## mge1 GrpE protein homolog, mitochondrial in Schizosaccharomyces pombe [O43047]

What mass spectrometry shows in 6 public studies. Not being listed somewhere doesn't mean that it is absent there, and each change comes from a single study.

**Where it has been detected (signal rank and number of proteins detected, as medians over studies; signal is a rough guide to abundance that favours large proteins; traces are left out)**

cultured cells [no. 570 of 1800 (4 studies, 460 to 760)]

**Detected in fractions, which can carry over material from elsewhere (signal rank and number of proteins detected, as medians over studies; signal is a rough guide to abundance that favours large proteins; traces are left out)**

cultured cells, culture medium [no. 340 of 2800 (1 study)]

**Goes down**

phosphate-free medium for 8 h vs before starvation — Schizosaccharomyces pombe whole-cell lysates — 1.4×
phosphate-free medium for 12 h vs before starvation — Schizosaccharomyces pombe whole-cell lysates — 1.3×
phosphate starvation for 12 h vs phosphate-replete medium — culture medium of Schizosaccharomyces pombe cells grown in defined synthetic medium for 12 h — 2.4× (n=3)